## TRIP6 proximity partners (BioID) in mouse pancreatic fibroblasts

A mouse pancreatic fibroblast line (im-PSC-C2) expressed TRIP6 fused to the promiscuous biotin ligase BirA*. Biotinylated neighbours were captured on streptavidin and compared with captures from cells expressing BirA* alone. TRIP6 is a zyxin-family LIM-domain protein found at focal adhesions and cell junctions.

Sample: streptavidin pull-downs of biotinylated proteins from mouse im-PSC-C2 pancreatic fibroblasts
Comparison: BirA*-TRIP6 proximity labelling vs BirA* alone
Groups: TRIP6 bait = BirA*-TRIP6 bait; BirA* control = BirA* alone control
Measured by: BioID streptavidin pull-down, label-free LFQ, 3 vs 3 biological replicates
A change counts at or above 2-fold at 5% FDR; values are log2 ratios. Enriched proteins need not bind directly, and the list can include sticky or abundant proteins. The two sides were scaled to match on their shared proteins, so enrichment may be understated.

Of 305 proteins compared, 97 were enriched.

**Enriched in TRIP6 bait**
Limd1 LIM domain-containing protein 1: +5.8, 3/3 agree
Kank2 KN motif and ankyrin repeat domain-containing protein 2: +5.5, 3/3 agree
Tnrc6b Trinucleotide repeat-containing gene 6B protein: +4.9, 3/3 agree
Erbin Erbin: +4.9, 3/3 agree
Prrc2a Protein PRRC2A: +4.8, 3/3 agree
Tjp2 Tight junction protein 2: +4.8, 3/3 agree
Atxn2 Ataxin-2: +4.6, 3/3 agree
Tjp1 Tight junction protein 1: +4.3, 3/3 agree
Micall2 MICAL-like protein 2: +4.3, 3/3 agree
Prrc2b Protein PRRC2B: +4.2, 3/3 agree
Lpp Lipoma-preferred partner homolog: +4.0, 3/3 agree
Alms1 Centrosome-associated protein ALMS1: +3.9, 3/3 agree
Scrib Protein scribble homolog: +3.7, 3/3 agree
Zyx Zyxin: +3.1, 3/3 agree
Ubap2 Ubiquitin-associated protein 2: +2.7, 3/3 agree
Shroom4 Protein Shroom4: +2.6, 3/3 agree
Xrn1 5'-3' exoribonuclease 1: +2.5, 3/3 agree
Hspg2 Basement membrane-specific heparan sulfate proteoglycan core protein: +2.3, 3/3 agree
Tln1 Talin-1: +2.3, 3/3 agree
Sec24b SEC24 homolog B, COPII coat complex component: +2.2, 3/3 agree
Ranbp2 E3 SUMO-protein ligase RanBP2: +2.2, 3/3 agree
Sec16a Protein transport protein Sec16A: +2.1, 3/3 agree
Atxn2l Ataxin-2-like protein: +2.0, 3/3 agree
Afdn Afadin: +2.0, 3/3 agree
Ankhd1 Ankyrin repeat and KH domain containing 1: +1.9, 3/3 agree
Tns3 Tensin-3: +1.9, 3/3 agree
Otud4 OTU domain-containing protein 4: +1.8, 3/3 agree
Pabpc1 Polyadenylate-binding protein 1: +1.7, 3/3 agree
Ubap2l Ubiquitin-associated protein 2-like: +1.7, 3/3 agree
Prrc2c Protein PRRC2C: +1.7, 3/3 agree
Smg7 Nonsense-mediated mRNA decay factor SMG7: +1.7, 3/3 agree
Nup214 Nuclear pore complex protein Nup214: +1.6, 3/3 agree
Nufip2 FMR1-interacting protein NUFIP2: +1.6, 3/3 agree
Vcl Vinculin: +1.6, 3/3 agree
Pcm1 Pericentriolar material 1 protein: +1.6, 3/3 agree
Ctnnd1 Catenin delta-1: +1.5, 3/3 agree
Larp4 La-related protein 4: +1.5, 3/3 agree
Q6PIU9 Uncharacterized protein FLJ45252 homolog: +1.5, 3/3 agree
Aak1 AP2-associated protein kinase 1: +1.4, 3/3 agree
Utrn Utrophin: +1.3, 3/3 agree
Pcnt Pericentrin: +1.2, 3/3 agree
Ankrd17 Ankyrin repeat domain-containing protein 17: +1.2, 3/3 agree
Wnk1 Serine/threonine-protein kinase WNK1: +1.2, 3/3 agree
Erc1 ELKS/Rab6-interacting/CAST family member 1: +1.2, 3/3 agree
Crybg3 Beta/gamma crystallin domain-containing protein 3: +1.1, 3/3 agree
Eif4enif1 Eukaryotic translation initiation factor 4E transporter: +1.1, 3/3 agree
Ptpn23 Tyrosine-protein phosphatase non-receptor type 23: +1.1, 3/3 agree
Pdlim1 PDZ and LIM domain protein 1: +1.0, 3/3 agree

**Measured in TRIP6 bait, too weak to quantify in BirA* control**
Ppp2r3a 3222402P14Rik protein: 3/3 replicates
Dlg5 Disks large homolog 5: 3/3 replicates
Arhgap31 Rho GTPase-activating protein 31: 3/3 replicates
Tnrc6a Trinucleotide repeat-containing gene 6A protein: 3/3 replicates
Lats1 Serine/threonine-protein kinase LATS1: 3/3 replicates
Fblim1 Filamin-binding LIM protein 1: 3/3 replicates
Arhgap32 Rho GTPase-activating protein 32: 3/3 replicates
Sipa1l1 Signal-induced proliferation-associated 1-like protein 1: 3/3 replicates
Rc3h2 Roquin-2: 3/3 replicates
Marf1 Meiosis regulator and mRNA stability factor 1: 3/3 replicates
Frmd4a FERM domain-containing protein 4A: 3/3 replicates
Arhgap21 Rho GTPase-activating protein 21: 3/3 replicates
Ythdf2 YTH domain-containing family protein 2: 3/3 replicates
Shroom2 Protein Shroom2: 3/3 replicates
Actn1 Alpha-actinin-1: 3/3 replicates
Tns1 Tensin-1: 3/3 replicates
Prkab1 5'-AMP-activated protein kinase subunit beta-1: 3/3 replicates
Palld Palladin: 3/3 replicates
Rc3h1 Roquin-1: 3/3 replicates
Cgn Cingulin: 3/3 replicates
Apc Adenomatous polyposis coli protein: 3/3 replicates
Tanc2 Protein TANC2: 3/3 replicates
Ythdf3 YTH domain-containing family protein 3: 3/3 replicates
Trip6 Thyroid receptor-interacting protein 6: 3/3 replicates
Phldb1 Pleckstrin homology-like domain family B member 1: 3/3 replicates
Cep192 Centrosomal protein 192: 3/3 replicates
Tnrc6c Trinucleotide repeat-containing gene 6C protein: 3/3 replicates
Ctnna1 Catenin alpha-1: 3/3 replicates
Ythdf1 YTH domain-containing family protein 1: 3/3 replicates
Zcchc2 Zinc finger CCHC domain-containing protein 2: 3/3 replicates
Ppp1r13l RelA-associated inhibitor: 3/3 replicates
Gak Cyclin-G-associated kinase: 3/3 replicates
Trio Triple functional domain protein: 3/3 replicates
Fubp3 Far upstream element (FUSE) binding protein 3: 3/3 replicates
Usp54 Ubiquitin carboxyl-terminal hydrolase 54: 3/3 replicates
Tbc1d10b TBC1 domain family member 10B: 3/3 replicates
Anks1a Ankyrin repeat and SAM domain-containing protein 1A: 3/3 replicates
Rbms2 RNA-binding motif, single-stranded-interacting protein 2: 3/3 replicates
Lmo7 LIM domain only 7: 3/3 replicates
Helz Probable helicase with zinc finger domain: 3/3 replicates
Cttnbp2nl CTTNBP2 N-terminal-like protein: 3/3 replicates
Tab3 TGF-beta-activated kinase 1 and MAP3K7-binding protein 3: 3/3 replicates
Ofd1 Centriole and centriolar satellite protein OFD1: 3/3 replicates
Caprin1 Caprin-1: 3/3 replicates
Scyl2 SCY1-like protein 2: 3/3 replicates
Sh3gl1 Endophilin-A2: 3/3 replicates
Sec23ip SEC23-interacting protein: 3/3 replicates
Bag3 BAG family molecular chaperone regulator 3: 3/3 replicates
Ptk2 Focal adhesion kinase 1: 3/3 replicates

Along with adhesion proteins such as LPP, zyxin, talin-1 and LIMD1, the list holds many RNA-granule and P-body components (TNRC6A and B, ataxin-2, UBAP2L, XRN1, PABPC1, YTHDF2) and the Hippo kinase LATS1. This fits reported roles of TRIP6 and related LIM proteins outside adhesions. Centrosomal proteins (PCM1, pericentrin, CEP192, ALMS1) are also enriched.